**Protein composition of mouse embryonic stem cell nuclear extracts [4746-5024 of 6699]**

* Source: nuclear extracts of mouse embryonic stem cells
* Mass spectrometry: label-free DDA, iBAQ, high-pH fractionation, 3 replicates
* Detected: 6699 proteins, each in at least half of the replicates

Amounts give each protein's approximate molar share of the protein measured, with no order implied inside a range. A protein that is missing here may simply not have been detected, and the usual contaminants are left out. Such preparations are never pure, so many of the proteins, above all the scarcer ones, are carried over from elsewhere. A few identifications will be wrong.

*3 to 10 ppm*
* RIKEN cDNA 5730507C01 gene (5730507C01Rik)
* ADP-ribosylhydrolase ARH3 (Adprs) [usual location: nucleus and cytoplasm]
* Actin filament-associated protein 1 (Afap1) [usual location: cytoplasm and cytoskeleton]
* Arf-GAP with GTPase, ANK repeat and PH domain-containing protein 1 (Agap1) [usual location: cytoplasm]
* AFG2-interacting ribosome maturation factor (Airim) [usual location: nucleus and cytoplasm]
* A-kinase anchor protein 10, mitochondrial (Akap10) [usual location: mitochondrion and membrane]
* Rho GTPase-activating protein 8 (Arhgap8)
* Serine/threonine-protein kinase ATR (Atr) [usual location: nucleus and chromosome]
* Protein Daple (Ccdc88c) [usual location: cytoplasm and cell junction]
* Cingulin-like protein 1 (Cgnl1) [usual location: cell junction and tight junction]
* Cytochrome P450 20A1 (Cyp20a1) [usual location: membrane]
* Diacylglycerol kinase epsilon (Dgke) [usual location: membrane and cytoplasm]
* Dipeptidyl peptidase 3 (Dpp3) [usual location: cytoplasm and cytosol]
* Early endosome antigen 1 (Eea1) [usual location: cytoplasm and early endosome membrane]
* Ephrin type-A receptor 4 (Epha4) [usual location: cell membrane and cell projection]
* Tyrosine-protein kinase Fer (Fer) [usual location: cytoplasm and cytoskeleton]
* Forkhead box protein M1 (Foxm1) [usual location: nucleus]
* FERM domain-containing protein 8 (Frmd8) [usual location: cytoplasm and cytosol]
* Fizzy-related protein homolog (Fzr1)
* Zinc finger protein GLIS2 (Glis2) [usual location: nucleus and cytoplasm]
* Guanine nucleotide-binding protein-like 1 (Gnl1)
* G protein pathway suppressor 2 (Gps2) [usual location: nucleus and mitochondrion]
* Glutathione reductase, mitochondrial (Gsr) [usual location: mitochondrion and cytoplasm]
* DNA helicase B (Helb) [usual location: nucleus and cytoplasm]
* Protein KTI12 homolog (Kti12)
* Left-right determination factor 1 (Lefty1) [usual location: secreted]
* Transport and Golgi organization protein 1 homolog (Mia3) [usual location: endoplasmic reticulum]
* NEDD8-activating enzyme E1 regulatory subunit (Nae1) [usual location: cell membrane]
* Endonuclease 8-like 1 (Neil1) [usual location: cytoplasm and cytoskeleton]
* Protein mono-ADP-ribosyltransferase PARP9 (Parp9) [usual location: cytoplasm and cytosol]
* E3 ubiquitin-protein ligase pellino homolog 1 (Peli1) [usual location: chromosome]
* Phagosome assembly factor 1 (Phaf1) [usual location: cytoplasm and preautophagosomal structure]
* Plexin-A1 (Plxna1) [usual location: cell membrane]
* Protein O-mannosyl-transferase 1 (Pomt1) [usual location: endoplasmic reticulum]
* Q-TIGRE
* Glutamyl-tRNA(Gln) amidotransferase subunit A, mitochondrial (Qrsl1) [usual location: mitochondrion]
* Ras-related protein Rab-31 (Rab31) [usual location: early endosome and Golgi]
* Ran-binding protein 9 (Ranbp9) [usual location: cytoplasm and cell membrane]
* Reticulocalbin-2 (Rcn2) [usual location: endoplasmic reticulum]
* Transcription factor RFX3 (Rfx3) [usual location: nucleus]
* E3 ubiquitin ligase Rnf121 (Rnf121) [usual location: endoplasmic reticulum]
* Ras-related protein R-Ras (Rras) [usual location: cell membrane]
* Short coiled-coil protein (Scoc) [usual location: Golgi and cytoplasm]
* SH3KBP1-binding protein 1 (Shkbp1) [usual location: lysosome]
* Acetyl-coenzyme A transporter 1 (Slc33a1) [usual location: endoplasmic reticulum]
* Zinc transporter ZIP4 (Slc39a4) [usual location: cell membrane and recycling endosome membrane]
* Syntaxin-binding protein 1 (Stxbp1) [usual location: cytoplasm and cytosol]
* Serine/threonine-protein kinase TAO3 (Taok3) [usual location: cytoplasm and cell membrane]
* Trinucleotide repeat-containing gene 6C protein (Tnrc6c)
* Zinc finger transcription factor Trps1 (Trps1) [usual location: nucleus]
* E3 ubiquitin-protein ligase UHRF2 (Uhrf2) [usual location: nucleus and chromosome]
* GATOR2 complex protein WDR59 (Wdr59) [usual location: lysosome]
* Zinc finger and BTB domain containing 40 (Zbtb40)
* Zinc finger protein 18 (Znf18) [usual location: nucleus]

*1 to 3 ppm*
* RIKEN cDNA 4930522L14 gene (4930522L14Rik)
* Costars family protein ABRACL (Abracl)
* Acyl-Coenzyme A dehydrogenase family, member 12 (Acad12)
* Long-chain specific acyl-CoA dehydrogenase, mitochondrial (Acadl) [usual location: mitochondrion]
* Adenylate kinase isoenzyme 6 (Ak6) [usual location: cytoplasm and nucleus]
* Proline-rich AKT1 substrate 1 (Akt1s1) [usual location: cytoplasm and cytosol]
* Armadillo repeat containing, X-linked 4 (Armcx4)
* Protein ARV1 (Arv1) [usual location: endoplasmic reticulum]
* Acid ceramidase (Asah1) [usual location: lysosome and secreted]
* Activating signal cointegrator 1 complex subunit 1 (Ascc1) [usual location: nucleus]
* Autophagy protein 5 (Atg5) [usual location: cytoplasm and preautophagosomal structure membrane]
* Atrophin-1 (Atn1) [usual location: cytoplasm and perinuclear region]
* ATR-interacting protein (Atrip) [usual location: nucleus]
* N-acetyllactosaminide beta-1,3-N-acetylglucosaminyltransferase 2 (B3GNT2) [usual location: Golgi]
* Transcription regulator protein BACH1 (Bach1) [usual location: nucleus]
* Transcription factor TFIIIB component B'' homolog (Bdp1) [usual location: nucleus]
* Beclin-1 (Becn1) [usual location: cytoplasm and Golgi]
* Protein BEX4 (Bex4) [usual location: cytoplasm and cytoskeleton]
* Bifunctional apoptosis regulator (Bfar) [usual location: endoplasmic reticulum]
* Bridging integrator 3 (Bin3) [usual location: cytoplasm and cytoskeleton]
* Golgin-45 (Blzf1) [usual location: Golgi]
* BMP-2-inducible protein kinase (Bmp2k) [usual location: nucleus]
* BRCA1-associated protein (Brap) [usual location: cytoplasm]
* Fanconi anemia group J protein homolog (Brip1) [usual location: nucleus and cytoplasm]
* Break repair meiotic recombinase recruitment factor 1 (Brme1) [usual location: chromosome]
* Bromodomain and WD repeat-containing protein 3 (Brwd3)
* C2 domain-containing protein 5 (C2cd5) [usual location: cytoplasmic vesicle membrane and cytoplasm]
* Carbonic anhydrase 4 (Ca4) [usual location: cell membrane]
* Calcium-binding and coiled-coil domain-containing protein 1 (Calcoco1) [usual location: cytoplasm and nucleus]
* Calpain-7 (Capn7) [usual location: nucleus]
* Caprin-2 (Caprin2) [usual location: cytoplasm and cell membrane]
* Core-binding factor subunit beta (Cbfb) [usual location: nucleus]
* Centrosomal protein CCDC61 (Ccdc61) [usual location: cytoplasm and cytoskeleton]
* Girdin (Ccdc88a) [usual location: cell membrane and cytoplasm]
* Coiled-coil alpha-helical rod protein 1 (Cchcr1) [usual location: cytoplasm and nucleus]
* Cyclin-Y-like protein 1 (Ccnyl1) [usual location: cell membrane]
* Macrosialin (Cd68) [usual location: endosome membrane and lysosome]
* Cyclin-dependent kinase 16 (Cdk16) [usual location: cytoplasm and cytoplasmic vesicle]
* Tumor suppressor ARF (Cdkn2a) [usual location: nucleus and nucleolus]
* Centrosome-associated protein CEP250 (Cep250) [usual location: cytoplasm and perinuclear region]
* Centrosomal protein of 95 kDa (Cep95) [usual location: cytoplasm and cytoskeleton]
* Metal transporter CNNM3 (Cnnm3) [usual location: cell membrane]
* Conserved oligomeric Golgi complex subunit 3 (Cog3) [usual location: Golgi]
* Conserved oligomeric Golgi complex subunit 5 (Cog5) [usual location: cytoplasm and cytosol]
* COMM domain-containing protein 4 (Commd4) [usual location: cytoplasm and nucleus]
* Coronin-7 (Coro7) [usual location: Golgi and cytoplasmic vesicle]
* Casein kinase I isoform gamma-1 (Csnk1g1) [usual location: cytoplasm]
* Cytoplasmic tRNA 2-thiolation protein 2 (Ctu2) [usual location: cytoplasm]
* Coxsackievirus and adenovirus receptor homolog (Cxadr) [usual location: cell membrane and basolateral cell membrane]
* ATP-dependent DNA helicase DDX11 (Ddx11) [usual location: nucleus and nucleolus]
* Dehydrogenase/reductase SDR family member 1 (Dhrs1) [usual location: endoplasmic reticulum]
* DNA replication ATP-dependent helicase/nuclease DNA2 (Dna2) [usual location: nucleus and mitochondrion]
* DnaJ homolog subfamily C member 1 (Dnajc1) [usual location: endoplasmic reticulum and nucleus]
* DnaJ homolog subfamily C member 15 (Dnajc15) [usual location: mitochondrion]
* Denticleless protein homolog (Dtl) [usual location: nucleus and cytoplasm]
* Thymidylate kinase (Dtymk)
* tRNA-dihydrouridine(20) synthase [NAD(P)+]-like (Dus2) [usual location: cytoplasm and endoplasmic reticulum]
* RNA/RNP complex-1-interacting phosphatase (Dusp11) [usual location: nucleus]
* Nondiscriminating glutamyl-tRNA synthetase EARS2, mitochondrial (Ears2) [usual location: mitochondrion]
* Proteasome adapter and scaffold protein ECM29 (Ecpas) [usual location: endoplasmic reticulum and endosome]
* Dynein regulatory complex protein 8 (Efcab2) [usual location: cytoplasm and cytoskeleton]
* Protein EFR3 homolog A (Efr3a) [usual location: cell membrane and cytoplasm]
* Eukaryotic translation initiation factor 2-alpha kinase 3 (Eif2ak3) [usual location: endoplasmic reticulum]
* Eukaryotic translation initiation factor 4 gamma 3 (Eif4g3)
* RNA polymerase II elongation factor ELL3 (Ell3) [usual location: nucleus]
* Beta-enolase (Eno3) [usual location: cytoplasm]
* Ectonucleoside triphosphate diphosphohydrolase 6 (Entpd6) [usual location: Golgi and secreted]
* Steroid hormone receptor ERR1 (Esrra) [usual location: nucleus and cytoplasm]
* Junctional adhesion molecule A (F11r) [usual location: cell junction and tight junction]
* Protein FAM222B (Fam222b)
* Leucine repeat adapter protein 25 (Fam89b) [usual location: cytoplasm and cell projection]
* Fanconi anemia group G protein homolog (Fancg) [usual location: nucleus]
* F-box/LRR-repeat protein 6 (Fbxl6)
* F-box only protein 22 (Fbxo22) [usual location: cytoplasm and myofibril]
* Acidic fibroblast growth factor intracellular-binding protein (Fibp) [usual location: nucleus and endomembrane system]
* Fidgetin-like protein 1 (Fignl1) [usual location: nucleus and cytoplasm]
* Peptidyl-prolyl cis-trans isomerase FKBP2 (Fkbp2) [usual location: endoplasmic reticulum]
* Formin-like protein 2 (Fmnl2)
* Protein farnesyltransferase/geranylgeranyltransferase type-1 subunit alpha (Fnta)
* Cyclin-G-associated kinase (Gak) [usual location: cytoplasm and perinuclear region]
* Intron Large complex component GCFC2 (Gcfc2) [usual location: nucleus and nucleoplasm]
* Gametogenetin-binding protein 2 (Ggnbp2) [usual location: cytoplasmic vesicle]
* Gap junction gamma-1 protein (Gjc1) [usual location: cell membrane and cell junction]
* Glia maturation factor gamma (Gmfg)
* Golgin subfamily A member 4 (Golga4) [usual location: cytoplasm and Golgi]
* Golgi-associated PDZ and coiled-coil motif-containing protein (Gopc) [usual location: cytoplasm and Golgi]
* Golgi reassembly-stacking protein 1 (Gorasp1) [usual location: Golgi]
* G-protein coupled receptor-associated sorting protein 1 (Gprasp1) [usual location: cytoplasm]
* Grainyhead-like protein 1 homolog (Grhl1) [usual location: nucleus]
* Glutathione S-transferase Mu 1 (Gstm1) [usual location: cytoplasm]
* Gametocyte-specific factor 1-like (Gtsf1l)
* PTB domain-containing engulfment adapter protein 1 (Gulp1) [usual location: cytoplasm]
* Histidine--tRNA ligase, mitochondrial (Hars2) [usual location: mitochondrion]
* Host cell factor 2 (Hcfc2) [usual location: cytoplasm and nucleus]
* Probable E3 ubiquitin-protein ligase HERC4 (Herc4) [usual location: cytoplasm and cytosol]
* Transcription factor HES-1 (Hes1) [usual location: nucleus]
* Homeobox and leucine zipper protein Homez (Homez) [usual location: nucleus]
* Cation-independent mannose-6-phosphate receptor (Igf2r) [usual location: Golgi and endosome membrane]
* Inverted formin-2 (Inf2) [usual location: cytoplasm and perinuclear region]
* IQ calmodulin-binding motif-containing protein 1 (Iqcb1) [usual location: cytoplasm and cytoskeleton]
* Katanin p80 WD40 repeat-containing subunit B1 (Katnb1) [usual location: cytoplasm and cytoskeleton]
* BTB/POZ domain-containing protein KCTD3 (Kctd3) [usual location: cell membrane]
* Lysine-specific demethylase 6B (Kdm6b) [usual location: nucleus]
* KIF-binding protein (Kifbp) [usual location: cytoplasm and cytoskeleton]
* Kinesin light chain 1 (Klc1) [usual location: cell projection and growth cone]
* Leucine-rich repeat-containing protein 57 (Lrrc57) [usual location: membrane]
* Methyl-CpG-binding domain protein 4 (Mbd4) [usual location: nucleus]
* Methyl-CpG-binding domain protein 6 (Mbd6) [usual location: nucleus and chromosome]
* Nuclear protein MDM1 (Mdm1) [usual location: nucleus and cytoplasm]
* Mediator of RNA polymerase II transcription subunit 13-like (Med13l) [usual location: nucleus]
* Mediator of RNA polymerase II transcription subunit 30 (Med30) [usual location: nucleus]
* 12S rRNA N(4)-cytidine methyltransferase METTL15 (Mettl15) [usual location: mitochondrion]
* tRNA N(3)-cytidine methyltransferase METTL2 (Mettl2) [usual location: cytoplasm]
* Protein AF-9 (Mllt3) [usual location: nucleus and chromosome]
* Mpv17-like protein 2 (Mpv17l2) [usual location: membrane and mitochondrion]
* Mitochondrial fission process protein 1 (Mtfp1) [usual location: mitochondrion]
* Peptide chain release factor 1, mitochondrial (Mtrf1) [usual location: mitochondrion]
* Diphosphomevalonate decarboxylase (Mvd) [usual location: cytoplasm]
* Myelin regulatory factor (Myrf) [usual location: endoplasmic reticulum and nucleus]
* Neurochondrin (Ncdn) [usual location: cytoplasm and cytosol]
* Nuclear receptor coactivator 4 (Ncoa4) [usual location: cytoplasmic vesicle and autophagosome]
* Endonuclease 8-like 2 (Neil2) [usual location: nucleus]
* Neuralized-like protein 4 (Neurl4) [usual location: cytoplasm and cytoskeleton]
* NOP protein chaperone 1 (Nopchap1) [usual location: nucleus]
* Nuclear receptor subfamily 2 group C member 1 (Nr2c1) [usual location: nucleus and pml body]
* Nardilysin (Nrdc) [usual location: mitochondrion and cell projection]
* Sterol-4-alpha-carboxylate 3-dehydrogenase, decarboxylating (Nsdhl) [usual location: endoplasmic reticulum and lipid droplet]
* Protein OS-9 (Os9) [usual location: endoplasmic reticulum]
* Oxysterol-binding protein-related protein 11 (Osbpl11) [usual location: late endosome membrane and Golgi]
* Oxysterol-binding protein-related protein 9 (Osbpl9) [usual location: late endosome membrane and Golgi]
* Osteoclast-stimulating factor 1 (Ostf1) [usual location: cytoplasm]
* OTU domain-containing protein 6A (Otud6a)
* Esterase OVCA2 (Ovca2)
* Protein mono-ADP-ribosyltransferase PARP14 (Parp14) [usual location: nucleus and cytoplasm]
* Pre-B-cell leukemia transcription factor 3 (Pbx3) [usual location: nucleus]
* Phosphoenolpyruvate carboxykinase [GTP], mitochondrial (Pck2) [usual location: mitochondrion]
* 3-phosphoinositide-dependent protein kinase 1 (Pdpk1) [usual location: cytoplasm and nucleus]
* Peroxisomal ATPase PEX6 (Pex6) [usual location: cytoplasm and cytosol]
* PHD finger protein 13 (Phf13) [usual location: nucleus and nucleoplasm]
* E3 SUMO-protein ligase PIAS3 (Pias3) [usual location: cytoplasm and nucleus]
* Phosphoinositide phospholipase C (Plcb4)
* Pleckstrin homology domain-containing family G member 3 (Plekhg3) [usual location: cytoplasm and cytoskeleton]
* Peptidyl-prolyl cis-trans isomerase C (Ppic) [usual location: cytoplasm]
* Protein phosphatase 1A (Ppm1a) [usual location: nucleus and cytoplasm]
* Protein phosphatase 1 regulatory subunit 14B (Ppp1r14b) [usual location: cytoplasm]
* Serine/threonine-protein phosphatase 2A 56 kDa regulatory subunit alpha isoform (Ppp2r5a) [usual location: cytoplasm and nucleus]
* Protein kinase C iota type (Prkci) [usual location: cytoplasm and membrane]
* Protein arginine N-methyltransferase 3 (Prmt3) [usual location: cytoplasm and cytosol]
* Protein arginine N-methyltransferase 6 (Prmt6) [usual location: nucleus]
* Proline and serine-rich protein 3 (Proser3) [usual location: cytoplasm and cytoskeleton]
* Proteasome assembly chaperone 1 (Psmg1) [usual location: cytoplasm and endoplasmic reticulum]
* Prostaglandin reductase 1 (Ptgr1) [usual location: cytoplasm]
* Tyrosine-protein phosphatase non-receptor type 11 (Ptpn11) [usual location: cytoplasm]
* Tyrosine-protein phosphatase non-receptor type 23 (Ptpn23) [usual location: nucleus and cytoplasm]
* tRNA pseudouridine synthase-like 1 (Pusl1)
* Small membrane A-kinase anchor protein (Q9CPS8) [usual location: cell membrane]
* Ras-related protein Rap-2a (Rap2a) [usual location: midbody and cell projection]
* Ras association domain-containing protein 7 (Rassf7) [usual location: cytoplasm and cytoskeleton]
* RNA-binding protein 12B-A (Rbm12b1)
* RNA-binding protein 4B (Rbm4b/Rbm4) [usual location: nucleus and nucleolus]
* Reticulocalbin-1 (Rcn1) [usual location: endoplasmic reticulum]
* Receptor expression-enhancing protein 2 (Reep2) [usual location: membrane]
* RAB7A-interacting MON1-CCZ1 complex subunit 1 (Rimoc1) [usual location: cytoplasm and cytosol]
* Serine/threonine-protein kinase RIO3 (Riok3) [usual location: cytoplasm]
* Ribonuclease H1 (Rnaseh1) [usual location: cytoplasm]
* Ring finger protein 113A1 (Rnf113a1)
* E3 ubiquitin-protein ligase RNF114 (Rnf114) [usual location: cytoplasm and nucleus]
* E3 ubiquitin-protein ligase RNF185 (Rnf185) [usual location: mitochondrion and endoplasmic reticulum]
* Retinoic acid receptor RXR-alpha (Rxra/Rxrg) [usual location: nucleus and cytoplasm]
* Spindle assembly abnormal protein 6 homolog (Sass6) [usual location: cytoplasm and cytoskeleton]
* DNA-binding protein SATB1 (Satb1) [usual location: nucleus and pml body]
* SAYSvFN domain-containing protein 1 (Saysd1) [usual location: endoplasmic reticulum and cytoplasmic vesicle membrane]
* Protein transport protein Sec16A (Sec16a) [usual location: endoplasmic reticulum and Golgi]
* SH3 and PX domain-containing protein 2A (Sh3pxd2a) [usual location: cytoplasm and cell projection]
* Ski-like protein (Skil)
* Natural resistance-associated macrophage protein 2 (Slc11a2) [usual location: Golgi and early endosome membrane]
* Solute carrier family 25 member 35 (Slc25a35) [usual location: mitochondrion]
* Sodium bicarbonate cotransporter 3 (Slc4a7) [usual location: basolateral cell membrane and apical cell membrane]
* Sodium- and chloride-dependent taurine transporter (Slc6a6) [usual location: cell membrane]
* Sorting nexin-17 (Snx17) [usual location: cytoplasm and early endosome]
* Sperm-associated antigen 5 (Spag5) [usual location: cytoplasm and cytoskeleton]
* Kunitz-type protease inhibitor 2 (Spint2) [usual location: cell membrane and cytoplasm]
* Steroid receptor RNA activator 1 (Sra1) [usual location: nucleus and cytoplasm]
* StAR-related lipid transfer protein 3 (Stard3) [usual location: late endosome membrane]
* Transforming acidic coiled-coil-containing protein 2 (Tacc2) [usual location: cytoplasm and nucleus]
* Trichoplein keratin filament-binding protein (Tchp) [usual location: cytoplasm and cytoskeleton]
* Alpha-globin transcription factor CP2 (Tfcp2) [usual location: nucleus]
* Probable tRNA(His) guanylyltransferase (Thg1l) [usual location: cytoplasm and mitochondrion]
* Transmembrane protein 41A (Tmem41a) [usual location: membrane]
* Thioredoxin-related transmembrane protein 4 (Tmx4) [usual location: nucleus and endoplasmic reticulum]
* Mitochondrial import receptor subunit TOM40B (Tomm40l) [usual location: mitochondrion]
* TRAF3-interacting protein 1 (Traf3ip1) [usual location: cytoplasm and cytoskeleton]
* Tripartite motif-containing protein 44 (Trim44)
* Tripartite motif-containing protein 59 (Trim59) [usual location: endoplasmic reticulum]
* Pachytene checkpoint protein 2 homolog (Trip13)
* Pre-rRNA-processing protein TSR2 homolog (Tsr2)
* Tubby-related protein 3 (Tulp3) [usual location: nucleus and cell membrane]
* Terminal uridylyltransferase 4 (Tut4) [usual location: nucleus and cytoplasm]
* NEDD8-conjugating enzyme UBE2F (Ube2f)
* Ubiquitin-conjugating enzyme E2 G1 (Ube2g1)
* (E3-independent) E2 ubiquitin-conjugating enzyme UBE2O (Ube2o) [usual location: cytoplasm and nucleus]
* Ubiquitin-like protein 3 (Ubl3) [usual location: cell membrane]
* Ubiquitin-like protein 7 (Ubl7)
* Ubinuclein-1 (Ubn1) [usual location: nucleus and nucleoplasm]
* Protein unc-119 homolog B (Unc119b) [usual location: cell projection and cilium]
* Ubiquitin carboxyl-terminal hydrolase 45 (Usp45) [usual location: photoreceptor inner segment and cytoplasm]
* WD repeat-containing protein 26 (Wdr26) [usual location: cytoplasm and nucleus]
* Bifunctional 3'-5' exonuclease/ATP-dependent helicase WRN (Wrn) [usual location: nucleus and nucleolus]
* Exportin-7 (Xpo7) [usual location: cytoplasm and nucleus]
* Zinc finger and BTB domain-containing protein 7B (Zbtb7b) [usual location: nucleus]
* Palmitoyltransferase ZDHHC17 (Zdhhc17) [usual location: Golgi and cytoplasmic vesicle membrane]
* mRNA decay activator protein ZFP36L1 (Zfp36l1) [usual location: nucleus and cytoplasm]
* Zinc finger protein 459 (Zfp459)
* Zfp617 protein (Zfp617)
* Zinc finger protein 825 (Zfp825)
* Zinc finger protein 84 (Zfp84)
* Zinc finger protein 979 (Zfp979)
* Zinc finger FYVE domain-containing protein 21 (Zfyve21) [usual location: cell junction and focal adhesion]
* Zinc finger protein interacting with ribonucleoprotein K (Zik1) [usual location: nucleus]
* Zinc finger protein with KRAB and SCAN domains 8 (Zkscan8)
* Zinc finger protein 276 (Znf276) [usual location: nucleus and chromosome]
* Zinc finger HIT domain-containing protein 2 (Znhit2)
* DNA annealing helicase and endonuclease ZRANB3 (Zranb3) [usual location: nucleus and chromosome]
* U2 small nuclear ribonucleoprotein auxiliary factor 35 kDa subunit-related protein 2-like (Zrsr2-ps1) [usual location: nucleus]
* Zinc finger protein ZXDC (Zxdc) [usual location: nucleus]